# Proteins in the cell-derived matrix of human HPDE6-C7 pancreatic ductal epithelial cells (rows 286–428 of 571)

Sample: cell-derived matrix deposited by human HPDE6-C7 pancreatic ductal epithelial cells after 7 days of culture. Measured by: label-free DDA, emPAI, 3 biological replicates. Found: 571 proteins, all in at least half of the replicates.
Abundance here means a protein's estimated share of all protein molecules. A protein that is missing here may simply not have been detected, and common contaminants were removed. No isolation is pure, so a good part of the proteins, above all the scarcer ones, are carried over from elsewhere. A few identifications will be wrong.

{"Gene": "PTPN1", "Protein name": "Tyrosine-protein phosphatase non-receptor type 1", "Share (%)": 0.03, "Annotated in": "endoplasmic reticulum"}
{"Gene": "CLIC1", "Protein name": "Chloride intracellular channel protein 1", "Share (%)": 0.03, "Annotated in": "nucleus and cytoplasm"}
{"Gene": "SEPTIN2", "Protein name": "Septin-2", "Share (%)": 0.03, "Annotated in": "cytoplasm and cytoskeleton"}
{"Gene": "ATP6V1B2", "Protein name": "V-type proton ATPase subunit B, brain isoform", "Share (%)": 0.03, "Annotated in": "apical cell membrane and melanosome"}
{"Gene": "ATP6V0D1", "Protein name": "V-type proton ATPase subunit d 1", "Share (%)": 0.029, "Annotated in": "membrane and lysosome"}
{"Gene": "ALDH7A1", "Protein name": "Alpha-aminoadipic semialdehyde dehydrogenase", "Share (%)": 0.029, "Annotated in": "cytoplasm and cytosol"}
{"Gene": "EIF6", "Protein name": "Eukaryotic translation initiation factor 6", "Share (%)": 0.029, "Annotated in": "cytoplasm and nucleus"}
{"Gene": "ACSL3", "Protein name": "Fatty acid CoA ligase Acsl3", "Share (%)": 0.029, "Annotated in": "mitochondrion and peroxisome"}
{"Gene": "PRDX2", "Protein name": "Peroxiredoxin-2", "Share (%)": 0.029, "Annotated in": "cytoplasm"}
{"Gene": "IMMT", "Protein name": "MICOS complex subunit MIC60", "Share (%)": 0.029, "Annotated in": "mitochondrion"}
{"Gene": "UCHL1", "Protein name": "Ubiquitin carboxyl-terminal hydrolase isozyme L1", "Share (%)": 0.028, "Annotated in": "cytoplasm and endoplasmic reticulum"}
{"Gene": "RAB27A", "Protein name": "Ras-related protein Rab-27A", "Share (%)": 0.028, "Annotated in": "membrane and melanosome"}
{"Gene": "PAFAH1B1", "Protein name": "Platelet-activating factor acetylhydrolase IB subunit beta", "Share (%)": 0.028, "Annotated in": "cytoplasm and cytoskeleton"}
{"Gene": "GNAI2", "Protein name": "Guanine nucleotide-binding protein G(i) subunit alpha-2", "Share (%)": 0.028, "Annotated in": "cytoplasm and cytoskeleton"}
{"Gene": "GDI2", "Protein name": "Rab GDP dissociation inhibitor beta", "Share (%)": 0.028, "Annotated in": "cytoplasm and membrane"}
{"Gene": "SHMT2", "Protein name": "Serine hydroxymethyltransferase, mitochondrial", "Share (%)": 0.028, "Annotated in": "mitochondrion and cytoplasm"}
{"Gene": "PRMT1", "Protein name": "Protein arginine N-methyltransferase 1", "Share (%)": 0.028, "Annotated in": "nucleus and nucleoplasm"}
{"Gene": "CTSV", "Protein name": "Cathepsin L2", "Share (%)": 0.028, "Annotated in": "lysosome"}
{"Gene": "DDX21", "Protein name": "Nucleolar RNA helicase 2", "Share (%)": 0.027, "Annotated in": "nucleus and nucleolus"}
{"Gene": "KPNB1", "Protein name": "Importin subunit beta-1", "Share (%)": 0.027, "Annotated in": "cytoplasm and nucleus"}
{"Gene": "CANX", "Protein name": "Calnexin", "Share (%)": 0.027, "Annotated in": "endoplasmic reticulum and mitochondrion"}
{"Gene": "RAP1BL", "Protein name": "Ras-related protein Rap-1b-like protein", "Share (%)": 0.027, "Annotated in": "cell membrane and cytoplasm"}
{"Gene": "CCT5", "Protein name": "T-complex protein 1 subunit epsilon", "Share (%)": 0.027, "Annotated in": "cytoplasm and cytoskeleton"}
{"Gene": "PYGL", "Protein name": "Glycogen phosphorylase, liver form", "Share (%)": 0.027, "Annotated in": "cytoplasm and cytosol"}
{"Gene": "PFKP", "Protein name": "ATP-dependent 6-phosphofructokinase, platelet type", "Share (%)": 0.027, "Annotated in": "cytoplasm"}
{"Gene": "RPS10", "Protein name": "Small ribosomal subunit protein eS10", "Share (%)": 0.027, "Annotated in": "cytoplasm and nucleus"}
{"Gene": "DDX5", "Protein name": "Probable ATP-dependent RNA helicase DDX5", "Share (%)": 0.026, "Annotated in": "nucleus and nucleolus"}
{"Gene": "ATP6V1E1", "Protein name": "V-type proton ATPase subunit E 1", "Share (%)": 0.026, "Annotated in": "apical cell membrane and cytoplasmic vesicle"}
{"Gene": "ARPC2", "Protein name": "Actin-related protein 2/3 complex subunit 2", "Share (%)": 0.026, "Annotated in": "cytoplasm and cytoskeleton"}
{"Gene": "ADH5", "Protein name": "Alcohol dehydrogenase class-3", "Share (%)": 0.026, "Annotated in": "cytoplasm"}
{"Gene": "SEMA3B", "Protein name": "Semaphorin-3B", "Share (%)": 0.026, "Annotated in": "secreted and endoplasmic reticulum"}
{"Gene": "EIF3B", "Protein name": "Eukaryotic translation initiation factor 3 subunit B", "Share (%)": 0.026, "Annotated in": "cytoplasm and stress granule"}
{"Gene": "PRPF19", "Protein name": "Pre-mRNA-processing factor 19", "Share (%)": 0.026, "Annotated in": "nucleus and nucleoplasm"}
{"Gene": "MYO1C", "Protein name": "Unconventional myosin-Ic", "Share (%)": 0.026, "Annotated in": "cytoplasm and nucleus"}
{"Gene": "ATP1B3", "Protein name": "Sodium/potassium-transporting ATPase subunit beta-3", "Share (%)": 0.025, "Annotated in": "apical cell membrane and basolateral cell membrane"}
{"Gene": "CAPZB", "Protein name": "F-actin-capping protein subunit beta", "Share (%)": 0.025, "Annotated in": "cytoplasm and cytoskeleton"}
{"Gene": "APRT", "Protein name": "Adenine phosphoribosyltransferase", "Share (%)": 0.024, "Annotated in": "cytoplasm"}
{"Gene": "DHCR7", "Protein name": "7-dehydrocholesterol reductase", "Share (%)": 0.024, "Annotated in": "endoplasmic reticulum"}
{"Gene": "ATP6V1H", "Protein name": "V-type proton ATPase subunit H", "Share (%)": 0.024, "Annotated in": "cytoplasmic vesicle and clathrin-coated vesicle membrane"}
{"Gene": "ALDH9A1", "Protein name": "4-trimethylaminobutyraldehyde dehydrogenase", "Share (%)": 0.024, "Annotated in": "cytoplasm and cytosol"}
{"Gene": "UBA1", "Protein name": "Ubiquitin-like modifier-activating enzyme 1", "Share (%)": 0.024, "Annotated in": "cytoplasm and mitochondrion"}
{"Gene": "ACTR1A", "Protein name": "Alpha-centractin", "Share (%)": 0.024, "Annotated in": "cytoplasm and cytoskeleton"}
{"Gene": "FASN", "Protein name": "Fatty acid synthase", "Share (%)": 0.024, "Annotated in": "cytoplasm and melanosome"}
{"Gene": "PSMD11", "Protein name": "26S proteasome non-ATPase regulatory subunit 11", "Share (%)": 0.024, "Annotated in": "nucleus and cytoplasm"}
{"Gene": "PSMD13", "Protein name": "26S proteasome non-ATPase regulatory subunit 13", "Share (%)": 0.024, "Annotated in": ""}
{"Gene": "CUL4B", "Protein name": "Cullin-4B", "Share (%)": 0.023, "Annotated in": "cytoplasm and nucleus"}
{"Gene": "CSE1L", "Protein name": "Exportin-2", "Share (%)": 0.023, "Annotated in": "cytoplasm and nucleus"}
{"Gene": "MATN2", "Protein name": "Matrilin-2", "Share (%)": 0.023, "Annotated in": "secreted"}
{"Gene": "PSMD6", "Protein name": "26S proteasome non-ATPase regulatory subunit 6", "Share (%)": 0.023, "Annotated in": ""}
{"Gene": "HSPA9", "Protein name": "Stress-70 protein, mitochondrial", "Share (%)": 0.023, "Annotated in": "mitochondrion and nucleus"}
{"Gene": "UBE2M", "Protein name": "NEDD8-conjugating enzyme Ubc12", "Share (%)": 0.023, "Annotated in": ""}
{"Gene": "ARPC5L", "Protein name": "Actin-related protein 2/3 complex subunit 5-like protein", "Share (%)": 0.023, "Annotated in": "cytoplasm and cytoskeleton"}
{"Gene": "DDOST", "Protein name": "Dolichyl-diphosphooligosaccharide--protein glycosyltransferase 48 kDa subunit", "Share (%)": 0.023, "Annotated in": "endoplasmic reticulum"}
{"Gene": "CAND1", "Protein name": "Cullin-associated NEDD8-dissociated protein 1", "Share (%)": 0.023, "Annotated in": "cytoplasm and nucleus"}
{"Gene": "GMPPB", "Protein name": "Mannose-1-phosphate guanylyltransferase catalytic subunit beta", "Share (%)": 0.023, "Annotated in": "cytoplasm"}
{"Gene": "FJX1", "Protein name": "Four-jointed box protein 1", "Share (%)": 0.023, "Annotated in": "secreted"}
{"Gene": "PRDX4", "Protein name": "Peroxiredoxin-4", "Share (%)": 0.023, "Annotated in": "cytoplasm and endoplasmic reticulum"}
{"Gene": "SRPX2", "Protein name": "Sushi repeat-containing protein SRPX2", "Share (%)": 0.022, "Annotated in": "secreted and cytoplasm"}
{"Gene": "DDX56", "Protein name": "Probable ATP-dependent RNA helicase DDX56", "Share (%)": 0.022, "Annotated in": "nucleus and nucleolus"}
{"Gene": "GPC1", "Protein name": "Glypican-1", "Share (%)": 0.022, "Annotated in": "cell membrane and endosome"}
{"Gene": "MOGS", "Protein name": "Mannosyl-oligosaccharide glucosidase", "Share (%)": 0.022, "Annotated in": "endoplasmic reticulum"}
{"Gene": "UGP2", "Protein name": "UTP--glucose-1-phosphate uridylyltransferase", "Share (%)": 0.021, "Annotated in": "cytoplasm"}
{"Gene": "DSP", "Protein name": "Desmoplakin", "Share (%)": 0.021, "Annotated in": "cell junction and desmosome"}
{"Gene": "COPG1", "Protein name": "Coatomer subunit gamma-1", "Share (%)": 0.021, "Annotated in": "cytoplasm and Golgi"}
{"Gene": "PRSS12", "Protein name": "Neurotrypsin", "Share (%)": 0.021, "Annotated in": "secreted"}
{"Gene": "ATP1A1", "Protein name": "Sodium/potassium-transporting ATPase subunit alpha-1", "Share (%)": 0.021, "Annotated in": "cell membrane and basolateral cell membrane"}
{"Gene": "DPM1", "Protein name": "Dolichol-phosphate mannosyltransferase subunit 1", "Share (%)": 0.021, "Annotated in": "endoplasmic reticulum"}
{"Gene": "PGM2", "Protein name": "Phosphopentomutase", "Share (%)": 0.021, "Annotated in": "cytoplasm and cytosol"}
{"Gene": "SERPINE1", "Protein name": "Plasminogen activator inhibitor 1", "Share (%)": 0.021, "Annotated in": "secreted"}
{"Gene": "RUVBL2", "Protein name": "RuvB-like 2", "Share (%)": 0.021, "Annotated in": "nucleus and nucleoplasm"}
{"Gene": "FDFT1", "Protein name": "Squalene synthase", "Share (%)": 0.021, "Annotated in": "endoplasmic reticulum"}
{"Gene": "AKR1B1", "Protein name": "Aldo-keto reductase family 1 member B1", "Share (%)": 0.021, "Annotated in": "cytoplasm"}
{"Gene": "COL8A1", "Protein name": "Collagen alpha-1(VIII) chain", "Share (%)": 0.021, "Annotated in": "secreted and extracellular space"}
{"Gene": "ASS1", "Protein name": "Argininosuccinate synthase", "Share (%)": 0.02, "Annotated in": "cytoplasm and cytosol"}
{"Gene": "NOP14", "Protein name": "Nucleolar protein 14", "Share (%)": 0.02, "Annotated in": "nucleus and nucleolus"}
{"Gene": "PSME1", "Protein name": "Proteasome activator complex subunit 1", "Share (%)": 0.02, "Annotated in": ""}
{"Gene": "TPI1", "Protein name": "Triosephosphate isomerase", "Share (%)": 0.02, "Annotated in": "cytoplasm"}
{"Gene": "GSTM2", "Protein name": "Glutathione S-transferase Mu 2", "Share (%)": 0.02, "Annotated in": "cytoplasm"}
{"Gene": "VAT1L", "Protein name": "Synaptic vesicle membrane protein VAT-1 homolog-like", "Share (%)": 0.02, "Annotated in": ""}
{"Gene": "DDX3X", "Protein name": "ATP-dependent RNA helicase DDX3X", "Share (%)": 0.02, "Annotated in": "cell membrane and nucleus"}
{"Gene": "NANS", "Protein name": "N-acetylneuraminate-9-phosphate synthase", "Share (%)": 0.02, "Annotated in": ""}
{"Gene": "UPP1", "Protein name": "Uridine phosphorylase 1", "Share (%)": 0.02, "Annotated in": ""}
{"Gene": "CTNNB1", "Protein name": "Catenin beta-1", "Share (%)": 0.02, "Annotated in": "cytoplasm and nucleus"}
{"Gene": "WARS1", "Protein name": "Tryptophan--tRNA ligase, cytoplasmic", "Share (%)": 0.02, "Annotated in": "cytoplasm"}
{"Gene": "TMEM33", "Protein name": "Transmembrane protein 33", "Share (%)": 0.02, "Annotated in": "endoplasmic reticulum and melanosome"}
{"Gene": "SURF4", "Protein name": "Surfeit locus protein 4", "Share (%)": 0.02, "Annotated in": "endoplasmic reticulum and Golgi"}
{"Gene": "EIF3F", "Protein name": "Eukaryotic translation initiation factor 3 subunit F", "Share (%)": 0.02, "Annotated in": "cytoplasm"}
{"Gene": "COPB2", "Protein name": "Coatomer subunit beta'", "Share (%)": 0.02, "Annotated in": "cytoplasm and cytosol"}
{"Gene": "SEPTIN9", "Protein name": "Septin-9", "Share (%)": 0.02, "Annotated in": "cytoplasm and cytoskeleton"}
{"Gene": "SAMM50", "Protein name": "Sorting and assembly machinery component 50 homolog", "Share (%)": 0.019, "Annotated in": "mitochondrion and cytoplasm"}
{"Gene": "PHGDH", "Protein name": "D-3-phosphoglycerate dehydrogenase", "Share (%)": 0.019, "Annotated in": ""}
{"Gene": "PGAM5", "Protein name": "Serine/threonine-protein phosphatase PGAM5, mitochondrial", "Share (%)": 0.019, "Annotated in": "mitochondrion"}
{"Gene": "ILF2", "Protein name": "Interleukin enhancer-binding factor 2", "Share (%)": 0.019, "Annotated in": "nucleus and nucleolus"}
{"Gene": "PCBP1", "Protein name": "Poly(rC)-binding protein 1", "Share (%)": 0.019, "Annotated in": "nucleus and cytoplasm"}
{"Gene": "EGFR", "Protein name": "Epidermal growth factor receptor", "Share (%)": 0.019, "Annotated in": "cell membrane and endoplasmic reticulum"}
{"Gene": "GNAS", "Protein name": "Guanine nucleotide-binding protein G(s) subunit alpha isoforms XLas", "Share (%)": 0.019, "Annotated in": "cell membrane and apical cell membrane"}
{"Gene": "HNRNPA1", "Protein name": "Heterogeneous nuclear ribonucleoprotein A1", "Share (%)": 0.019, "Annotated in": "nucleus and cytoplasm"}
{"Gene": "P4HB", "Protein name": "Protein disulfide-isomerase", "Share (%)": 0.019, "Annotated in": "endoplasmic reticulum and melanosome"}
{"Gene": "AHCYL2", "Protein name": "Adenosylhomocysteinase 3", "Share (%)": 0.019, "Annotated in": "cytoplasm and microsome"}
{"Gene": "WNT7A", "Protein name": "Protein Wnt-7a", "Share (%)": 0.019, "Annotated in": "secreted and extracellular space"}
{"Gene": "PFKM", "Protein name": "ATP-dependent 6-phosphofructokinase, muscle type", "Share (%)": 0.019, "Annotated in": "cytoplasm"}
{"Gene": "SLC2A1", "Protein name": "Solute carrier family 2, facilitated glucose transporter member 1", "Share (%)": 0.019, "Annotated in": "cell membrane and melanosome"}
{"Gene": "PAICS", "Protein name": "Bifunctional phosphoribosylaminoimidazole carboxylase/phosphoribosylaminoimidazole succinocarboxamide synthetase", "Share (%)": 0.019, "Annotated in": ""}
{"Gene": "TOMM40", "Protein name": "Mitochondrial import receptor subunit TOM40 homolog", "Share (%)": 0.019, "Annotated in": "mitochondrion"}
{"Gene": "MAPK1", "Protein name": "Mitogen-activated protein kinase 1", "Share (%)": 0.019, "Annotated in": "cytoplasm and cytoskeleton"}
{"Gene": "CCT8", "Protein name": "T-complex protein 1 subunit theta", "Share (%)": 0.019, "Annotated in": "cytoplasm and cytoskeleton"}
{"Gene": "VIM", "Protein name": "Vimentin", "Share (%)": 0.018, "Annotated in": "cytoplasm and cytoskeleton"}
{"Gene": "PSMC3", "Protein name": "26S proteasome regulatory subunit 6A", "Share (%)": 0.018, "Annotated in": "cytoplasm and nucleus"}
{"Gene": "MYO1B", "Protein name": "Unconventional myosin-Ib", "Share (%)": 0.018, "Annotated in": ""}
{"Gene": "SERPINB5", "Protein name": "Serpin B5", "Share (%)": 0.018, "Annotated in": "secreted and extracellular space"}
{"Gene": "CRYZ", "Protein name": "Quinone oxidoreductase", "Share (%)": 0.018, "Annotated in": "cytoplasm"}
{"Gene": "FST", "Protein name": "Follistatin", "Share (%)": 0.018, "Annotated in": "secreted and nucleus"}
{"Gene": "EFTUD2", "Protein name": "116 kDa U5 small nuclear ribonucleoprotein component", "Share (%)": 0.018, "Annotated in": "nucleus"}
{"Gene": "MLEC", "Protein name": "Malectin", "Share (%)": 0.018, "Annotated in": "endoplasmic reticulum"}
{"Gene": "PPP2R1A", "Protein name": "Serine/threonine-protein phosphatase 2A 65 kDa regulatory subunit A alpha isoform", "Share (%)": 0.018, "Annotated in": "cytoplasm and nucleus"}
{"Gene": "PSMD14", "Protein name": "26S proteasome non-ATPase regulatory subunit 14", "Share (%)": 0.018, "Annotated in": ""}
{"Gene": "HNRNPH1", "Protein name": "Heterogeneous nuclear ribonucleoprotein H", "Share (%)": 0.018, "Annotated in": "nucleus and nucleoplasm"}
{"Gene": "SULF2", "Protein name": "Extracellular sulfatase Sulf-2", "Share (%)": 0.018, "Annotated in": "endoplasmic reticulum and Golgi"}
{"Gene": "EIF3E", "Protein name": "Eukaryotic translation initiation factor 3 subunit E", "Share (%)": 0.018, "Annotated in": "cytoplasm and nucleus"}
{"Gene": "TUFM", "Protein name": "Elongation factor Tu, mitochondrial", "Share (%)": 0.018, "Annotated in": "mitochondrion"}
{"Gene": "DYNC1H1", "Protein name": "Cytoplasmic dynein 1 heavy chain 1", "Share (%)": 0.017, "Annotated in": "cytoplasm and cytoskeleton"}
{"Gene": "IQGAP1", "Protein name": "Ras GTPase-activating-like protein IQGAP1", "Share (%)": 0.017, "Annotated in": "cell membrane and nucleus"}
{"Gene": "XPO1", "Protein name": "Exportin-1", "Share (%)": 0.017, "Annotated in": "cytoplasm and nucleus"}
{"Gene": "TMEM43", "Protein name": "Transmembrane protein 43", "Share (%)": 0.017, "Annotated in": "endoplasmic reticulum and nucleus"}
{"Gene": "IDH3A", "Protein name": "Isocitrate dehydrogenase [NAD] subunit alpha, mitochondrial", "Share (%)": 0.017, "Annotated in": "mitochondrion"}
{"Gene": "PNP", "Protein name": "Purine nucleoside phosphorylase", "Share (%)": 0.017, "Annotated in": "cytoplasm"}
{"Gene": "CBR1", "Protein name": "Carbonyl reductase [NADPH] 1", "Share (%)": 0.017, "Annotated in": "cytoplasm"}
{"Gene": "HACD3", "Protein name": "Very-long-chain (3R)-3-hydroxyacyl-CoA dehydratase 3", "Share (%)": 0.017, "Annotated in": "endoplasmic reticulum"}
{"Gene": "RARS1", "Protein name": "Arginine--tRNA ligase, cytoplasmic", "Share (%)": 0.017, "Annotated in": "cytoplasm and cytosol"}
{"Gene": "CKB", "Protein name": "Creatine kinase B-type", "Share (%)": 0.016, "Annotated in": "cytoplasm and cytosol"}
{"Gene": "OLA1", "Protein name": "Obg-like ATPase 1", "Share (%)": 0.016, "Annotated in": "cytoplasm and nucleus"}
{"Gene": "ADAMTSL4", "Protein name": "ADAMTS-like protein 4", "Share (%)": 0.016, "Annotated in": "secreted and extracellular space"}
{"Gene": "AIMP2", "Protein name": "Aminoacyl tRNA synthase complex-interacting multifunctional protein 2", "Share (%)": 0.016, "Annotated in": "cytoplasm and cytosol"}
{"Gene": "PPA1", "Protein name": "Inorganic pyrophosphatase", "Share (%)": 0.016, "Annotated in": "cytoplasm"}
{"Gene": "PSMD12", "Protein name": "26S proteasome non-ATPase regulatory subunit 12", "Share (%)": 0.016, "Annotated in": ""}
{"Gene": "DDX18", "Protein name": "ATP-dependent RNA helicase DDX18", "Share (%)": 0.016, "Annotated in": "nucleus and nucleolus"}
{"Gene": "ATAD3A", "Protein name": "ATPase family AAA domain-containing protein 3A", "Share (%)": 0.016, "Annotated in": "mitochondrion"}
{"Gene": "SFXN1", "Protein name": "Sideroflexin-1", "Share (%)": 0.016, "Annotated in": "mitochondrion"}
{"Gene": "KPNA1", "Protein name": "Importin subunit alpha-5", "Share (%)": 0.016, "Annotated in": "cytoplasm and nucleus"}
{"Gene": "COL4A2", "Protein name": "Collagen alpha-2(IV) chain", "Share (%)": 0.016, "Annotated in": "secreted and extracellular space"}
{"Gene": "IDH1", "Protein name": "Isocitrate dehydrogenase [NADP] cytoplasmic", "Share (%)": 0.016, "Annotated in": "cytoplasm and cytosol"}
{"Gene": "COL7A1", "Protein name": "Collagen alpha-1(VII) chain", "Share (%)": 0.015, "Annotated in": "secreted and extracellular space"}
{"Gene": "SLC25A3", "Protein name": "Solute carrier family 25 member 3", "Share (%)": 0.015, "Annotated in": "mitochondrion"}